TLR2 stimulation and the lipidome of wild-type mouse bone marrow-derived macrophages

Bone marrow-derived macrophages from wild-type C57BL/6J mice were stimulated with a TLR2 ligand for 48 hours and compared with cells that got only a medium change. TLR2 recognizes bacterial lipoproteins and signals through MyD88 to NF-κB, not through TRIF. Lipids were quantified by shotgun lipidomics and normalized to cell number.

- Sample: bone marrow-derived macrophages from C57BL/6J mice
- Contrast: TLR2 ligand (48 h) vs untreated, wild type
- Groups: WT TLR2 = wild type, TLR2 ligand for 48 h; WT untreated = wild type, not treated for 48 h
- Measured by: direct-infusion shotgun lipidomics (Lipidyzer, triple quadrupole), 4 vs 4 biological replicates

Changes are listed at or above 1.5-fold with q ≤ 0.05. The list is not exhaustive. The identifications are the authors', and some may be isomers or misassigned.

Of 359 compounds tested, 250 were higher and 1 lower in “WT TLR2” than in “WT untreated”.

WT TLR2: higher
TG 18:1_31:0: 16-fold, 4/4 agree; TG 16:0_31:0: 15-fold, 4/4 agree; TG 16:0_33:1: 14-fold, 4/4 agree; TG 16:0_30:0: 11-fold, 4/4 agree; TG 16:0_33:0: 10-fold, 4/4 agree; TG 14:0_32:0: 9.9-fold, 4/4 agree; TG 15:0_34:1: 9.8-fold, 4/4 agree; TG 18:1_33:1: 9.4-fold, 4/4 agree; TG 18:1_30:0: 9.4-fold, 4/4 agree; TG 14:0_34:1: 8.9-fold, 4/4 agree; TG 16:0_32:1: 8.2-fold, 4/4 agree; TG 18:0_33:1: 7.8-fold, 4/4 agree; TG 16:1_32:1: 7.8-fold, 4/4 agree; PE 16:0/16:1: 7.6-fold, 4/4 agree; TG 18:1_32:1: 7.5-fold, 4/4 agree; PC 16:0/14:1: 7.5-fold, 4/4 agree; TG 18:1_33:0: 7.5-fold, 4/4 agree; TG 16:1_32:0: 7.5-fold, 4/4 agree.
TG 18:0_31:0: 7.4-fold, 4/4 agree; TG 16:0_35:1: 7-fold, 4/4 agree; TG 14:0_36:2: 6.6-fold, 4/4 agree; TG 16:0_35:2: 6.4-fold, 4/4 agree; HexCer 18:1;O2/16:0: 6.4-fold, 4/4 agree; TG 16:0_34:2: 6.2-fold, 4/4 agree; TG 15:0_36:1: 6.1-fold, 4/4 agree; TG 16:1_34:1: 6.1-fold, 4/4 agree; TG 16:0_32:0: 6-fold, 4/4 agree; TG 18:0_30:0: 6-fold, 4/4 agree; TG 14:0_34:0: 5.9-fold, 4/4 agree; TG 16:0_35:0: 5.9-fold, 4/4 agree; TG 18:0_33:0: 5.7-fold, 4/4 agree; TG 20:1_32:1: 5.6-fold, 4/4 agree; TG 20:1_32:0: 5.5-fold, 4/4 agree; TG 16:1_33:1: 5.4-fold, 4/4 agree; TG 16:0_34:1: 5.3-fold, 4/4 agree; TG 14:0_36:1: 5.2-fold, 4/4 agree.
PE P-16:0/16:1: 5.2-fold, 4/4 agree; TG 16:1_34:2: 5.1-fold, 4/4 agree; PE O-16:0/16:1: 5-fold, 4/4 agree; TG 18:1_32:0: 5-fold, 4/4 agree; PE 18:0/16:1: 4.9-fold, 4/4 agree; PE 14:0/16:1: 4.9-fold, 4/4 agree; PE 16:0/18:2: 4.9-fold, 4/4 agree; TG 17:0_32:0: 4.7-fold, 4/4 agree; TG 18:1_34:2: 4.7-fold, 4/4 agree; PC 14:0/14:0: 4.7-fold, 4/4 agree; TG 16:1_36:2: 4.6-fold, 4/4 agree; TG 16:0_36:7: 4.6-fold, 4/4 agree; TG 18:0_32:1: 4.5-fold, 4/4 agree; TG 16:0_37:2: 4.4-fold, 4/4 agree; TG 16:0_36:2: 4.4-fold, 4/4 agree; TG 20:1_34:1: 4.4-fold, 4/4 agree; PE 18:1/16:1: 4.3-fold, 4/4 agree; TG 18:1_34:1: 4.3-fold, 4/4 agree.
PE O-18:0/16:1: 4.2-fold, 4/4 agree; TG 16:1_34:0: 4.1-fold, 4/4 agree; TG 17:0_34:1: 4.1-fold, 4/4 agree; TG 17:0_32:1: 4.1-fold, 4/4 agree; TG 16:0_34:0: 4.1-fold, 4/4 agree; PC 18:1/14:1: 4-fold, 4/4 agree; HexCer with a 24:1 acyl chain: 4-fold, 4/4 agree; HexCer with a 22:1 acyl chain: 4-fold, 4/4 agree; TG 16:1_31:0: 4-fold, 4/4 agree; PE 14:0/18:1: 3.9-fold, 4/4 agree; TG 18:1_35:1: 3.9-fold, 4/4 agree; TG 16:1_36:1: 3.8-fold, 4/4 agree; PE O-16:0/18:0: 3.8-fold, 4/4 agree; HexCer with a 26:1 acyl chain: 3.7-fold, 4/4 agree; TG 18:1_35:0: 3.7-fold, 4/4 agree; TG 16:0_38:2: 3.7-fold, 4/4 agree; PE O-16:0/18:1: 3.7-fold, 4/4 agree; PE P-14:0/18:1: 3.6-fold, 4/4 agree.
TG 18:0_32:0: 3.6-fold, 4/4 agree; TG 16:0_38:1: 3.6-fold, 4/4 agree; PC 18:0/16:1: 3.6-fold, 4/4 agree; PE 18:2/16:1: 3.5-fold, 4/4 agree; HexCer with a 24:0 acyl chain: 3.5-fold, 4/4 agree; PE 16:0/20:4: 3.5-fold, 4/4 agree; PE O-16:0/16:0: 3.5-fold, 4/4 agree; HexCer 18:1;O2/18:0: 3.5-fold, 4/4 agree; PC 14:0/16:1: 3.4-fold, 4/4 agree; TG 20:0_34:1: 3.4-fold, 4/4 agree; PC 16:0/16:1: 3.4-fold, 4/4 agree; TG 18:1_36:2: 3.4-fold, 4/4 agree; TG 16:0_37:1: 3.3-fold, 4/4 agree; TG 16:0_36:1: 3.3-fold, 4/4 agree; PE O-16:0/18:2: 3.3-fold, 4/4 agree; PE P-18:1/18:2: 3.3-fold, 4/4 agree; TG 18:0_34:2: 3.3-fold, 4/4 agree; PE 18:1/14:1: 3.3-fold, 4/4 agree.
PE P-16:0/18:2: 3.2-fold, 4/4 agree; PE P-18:1/16:1: 3.2-fold, 4/4 agree; TG 17:0_36:2: 3.2-fold, 4/4 agree; PC 15:0/16:1: 3.2-fold, 4/4 agree; PC 18:1/16:1: 3.2-fold, 4/4 agree; PE P-16:1/18:1: 3.2-fold, 4/4 agree; TG 16:0_36:0: 3.2-fold, 4/4 agree; TG 18:0_35:1: 3.1-fold, 4/4 agree; DG 16:1_18:1: 3.1-fold, 4/4 agree; PE 16:0/18:1: 3.1-fold, 4/4 agree; TG 17:0_34:0: 3.1-fold, 4/4 agree; PC 14:0/18:1: 3.1-fold, 4/4 agree; PC 17:0/16:1: 3-fold, 4/4 agree; TG 18:1_34:0: 3-fold, 4/4 agree; PE P-16:0/18:1: 3-fold, 4/4 agree; HexCer with a 22:0 acyl chain: 3-fold, 4/4 agree; TG 18:0_34:1: 3-fold, 4/4 agree; TG 18:1_38:2: 3-fold, 4/4 agree.
DG 16:0_16:1: 2.9-fold, 4/4 agree; PE P-18:0/16:1: 2.9-fold, 4/4 agree; TG 20:1_34:0: 2.8-fold, 4/4 agree; TG 20:1_36:2: 2.8-fold, 4/4 agree; PE 16:0/16:0: 2.8-fold, 4/4 agree; TG 18:1_36:1: 2.8-fold, 4/4 agree; LPE 16:0: 2.8-fold, 4/4 agree; TG 12:0_34:1: 2.8-fold, 4/4 agree; LPE 16:1: 2.7-fold, 4/4 agree; DG 14:0_18:1: 2.7-fold, 4/4 agree; TG 16:1_36:0: 2.7-fold, 4/4 agree; HexCer 18:1;O2/20:0: 2.7-fold, 4/4 agree; PE 18:1/18:2: 2.7-fold, 4/4 agree; TG 16:0_36:3: 2.7-fold, 4/4 agree; PE 18:0/18:2: 2.7-fold, 4/4 agree; TG 12:0_26:0: 2.7-fold, 2/2 agree; PE 16:0/22:4: 2.7-fold, 4/4 agree; TG 14:1_34:1: 2.7-fold, 3/3 agree.
PE 16:0/14:0: 2.7-fold, 4/4 agree; DG 16:0_18:1: 2.6-fold, 4/4 agree; PE P-16:0/18:0: 2.6-fold, 4/4 agree; PC 16:0/18:1: 2.6-fold, 4/4 agree; PE 17:0/20:4: 2.6-fold, 3/3 agree; Cer 18:1;O2/16:0: 2.6-fold, 4/4 agree; PE 18:0/16:0: 2.6-fold, 4/4 agree; TG 17:0_36:1: 2.5-fold, 4/4 agree; TG 20:1_36:1: 2.5-fold, 4/4 agree; PE 15:0/18:1: 2.5-fold, 3/3 agree; Cer 18:1;O2/20:0: 2.5-fold, 4/4 agree; Cer 18:1;O2/24:0: 2.5-fold, 4/4 agree; TG 18:2_34:1: 2.5-fold, 4/4 agree; PE P-18:1/18:1: 2.5-fold, 4/4 agree; TG 12:0_24:0: 2.4-fold, 4/4 agree; PE O-18:0/18:2: 2.4-fold, 4/4 agree; PE 17:0/18:1: 2.4-fold, 3/3 agree; Cer 18:1;O2/18:0: 2.4-fold, 4/4 agree.
PC 14:0/20:1: 2.4-fold, 3/3 agree; PE 17:0/22:5: 2.4-fold, 2/2 agree; DG 18:0_18:1: 2.4-fold, 4/4 agree; PE P-18:0/18:0: 2.4-fold, 4/4 agree; PC 14:0/18:2: 2.4-fold, 4/4 agree; PE O-16:0/20:1: 2.4-fold, 4/4 agree; TG 18:0_36:2: 2.3-fold, 4/4 agree; PC 16:0/20:1: 2.3-fold, 4/4 agree; PE O-18:0/18:1: 2.3-fold, 4/4 agree; Cer 18:1;O2/22:0: 2.3-fold, 4/4 agree; Cer 18:0;O2/16:0: 2.3-fold, 3/3 agree; Cer 18:1;O2/22:1: 2.3-fold, 4/4 agree; PE P-18:0/18:2: 2.3-fold, 4/4 agree; PC 16:0/14:0: 2.3-fold, 4/4 agree; PE 18:1/18:1: 2.2-fold, 4/4 agree; TG 18:1_38:5: 2.2-fold, 4/4 agree; PE 18:2/18:2: 2.2-fold, 4/4 agree; TG 18:0_34:0: 2.2-fold, 4/4 agree.
PC 20:0/18:1: 2.2-fold, 4/4 agree; PC 17:0/18:1: 2.2-fold, 4/4 agree; Cer 18:0;O2/24:0: 2.2-fold, 3/3 agree; DG 18:1_20:1: 2.2-fold, 2/2 agree; PC 15:0/18:1: 2.2-fold, 4/4 agree; PE 16:0/20:1: 2.2-fold, 4/4 agree; PC 18:0/20:1: 2.2-fold, 4/4 agree; Hex2Cer 16:0: 2.2-fold, 3/3 agree; TG 18:1_36:0: 2.1-fold, 4/4 agree; PE 18:0/15:0: 2.1-fold, 3/3 agree; TG 18:1_36:3: 2.1-fold, 4/4 agree; TG 22:5_34:1: 2.1-fold, 3/3 agree; PE P-18:0/18:1: 2.1-fold, 4/4 agree; PC 18:1/20:1: 2.1-fold, 4/4 agree; TG 16:0_38:5: 2-fold, 4/4 agree; PC 16:0/18:2: 2-fold, 4/4 agree; LPE 18:1: 2-fold, 4/4 agree; SM 18:1;O2/20:0: 2-fold, 4/4 agree.
LPC 16:1: 2-fold, 4/4 agree; TG 18:0_36:0: 2-fold, 4/4 agree; PE 18:0/18:1: 2-fold, 4/4 agree; PC 18:0/18:1: 2-fold, 4/4 agree; TG 22:6_34:1: 2-fold, 4/4 agree; TG 20:4_34:1: 1.9-fold, 4/4 agree; PE P-16:0/20:1: 1.9-fold, 4/4 agree; Cer 18:0;O2/24:1: 1.9-fold, 3/3 agree; PC 18:0/18:0: 1.9-fold, 4/4 agree; FA 14:0: 1.9-fold, 4/4 agree; TG 18:0_38:2: 1.9-fold, 4/4 agree; TG 18:2_34:0: 1.9-fold, 4/4 agree; PE 18:1/20:4: 1.9-fold, 4/4 agree; PC 16:0/18:0: 1.9-fold, 4/4 agree; TG 16:0_38:3: 1.9-fold, 4/4 agree; PC 18:2/16:1: 1.9-fold, 4/4 agree; DG 18:1_18:1: 1.8-fold, 4/4 agree; PE 16:0/20:2: 1.8-fold, 4/4 agree.
SM 18:1;O2/26:0: 1.8-fold, 4/4 agree; TG 18:0_36:1: 1.8-fold, 4/4 agree; PE P-18:1/18:0: 1.8-fold, 4/4 agree; TG 16:0_38:4: 1.8-fold, 3/3 agree; TG 20:2_34:1: 1.8-fold, 4/4 agree; PE 18:0/22:4: 1.7-fold, 4/4 agree; PC 18:1/18:1: 1.7-fold, 4/4 agree; PE O-18:0/18:0: 1.7-fold, 4/4 agree; TG 22:5_34:0: 1.7-fold, 2/2 agree; PE 18:0/17:0: 1.7-fold, 3/3 agree; PE 18:1/20:1: 1.7-fold, 4/4 agree; PE P-18:1/20:1: 1.7-fold, 4/4 agree; PC 16:0/18:3: 1.7-fold, 3/3 agree; TG 12:0_36:1: 1.7-fold, 3/3 agree; LPE 17:0: 1.7-fold, 4/4 agree; PC 18:0/14:0: 1.7-fold, 4/4 agree; PE 18:0/20:4: 1.7-fold, 4/4 agree; TG 18:2_36:1: 1.7-fold, 2/2 agree.
TG 20:3_34:1: 1.7-fold, 4/4 agree; Cer 18:1;O2/24:1: 1.7-fold, 4/4 agree; PE 18:1/22:4: 1.6-fold, 4/4 agree; TG 18:0_36:3: 1.6-fold, 4/4 agree; PE O-16:0/20:2: 1.6-fold, 4/4 agree; FA 15:0: 1.6-fold, 4/4 agree; FA 16:1: 1.6-fold, 4/4 agree; PE O-18:0/16:0: 1.6-fold, 4/4 agree; PE O-16:0/20:4: 1.6-fold, 4/4 agree; TG 20:4_34:0: 1.6-fold, 4/4 agree; Hex2Cer 24:0: 1.6-fold, 2/2 agree; FA 20:0: 1.6-fold, 4/4 agree; FA 16:0: 1.6-fold, 4/4 agree; FA 12:0: 1.6-fold, 4/4 agree; TG 18:0_38:5: 1.5-fold, 4/4 agree; LPE 18:0: 1.5-fold, 4/4 agree; SM 18:1;O2/16:0: 1.5-fold, 4/4 agree; PE 18:0/18:0: 1.5-fold, 4/4 agree.
PC 16:0/20:2: 1.5-fold, 4/4 agree.

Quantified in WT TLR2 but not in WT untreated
PE 18:0/14:1: 4/4 replicates; PC 18:0/14:1: 4/4 replicates; PE 14:0/20:4: 4/4 replicates; HexCer with a 26:0 acyl chain: 4/4 replicates; PE 18:0/14:0: 4/4 replicates; PE P-16:0/14:1: 4/4 replicates; TG 16:0_31:1: 4/4 replicates; TG 14:0_33:1: 4/4 replicates; TG 18:1_31:1: 4/4 replicates; TG 14:0_32:1: 4/4 replicates; TG 16:0_33:2: 4/4 replicates; TG 14:0_35:1: 4/4 replicates; TG 15:0_32:0: 4/4 replicates; TG 14:0_35:2: 4/4 replicates; TG 15:0_34:0: 4/4 replicates.

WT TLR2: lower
PC 18:0/20:4: 1.7-fold, 4/4 agree.

The largest increases are in triacylglycerols, many carrying saturated and odd-numbered acyl chains, which fits the lipid droplet build-up known to follow macrophage activation. Several phospholipids with a 14:1 chain were detected only after stimulation. Arachidonate-containing PC 18:0/20:4 falls. Amounts are per cell, so cell enlargement on activation may contribute to the broad rise.